# Rhizobium favelukesii 3-isopropylmalate dehydratase large subunit (leuC)

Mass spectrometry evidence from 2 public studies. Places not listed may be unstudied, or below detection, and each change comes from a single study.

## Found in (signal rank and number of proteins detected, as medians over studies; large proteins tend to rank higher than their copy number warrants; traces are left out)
- cultured cells [no. 450 of 3300 (1 study)]

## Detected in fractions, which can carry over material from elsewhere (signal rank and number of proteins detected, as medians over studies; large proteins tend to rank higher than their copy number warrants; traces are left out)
- cultured cells, membranes [no. 200 of 2800 (1 study)]
- cultured cells, cytosol [no. 340 of 1800 (1 study)]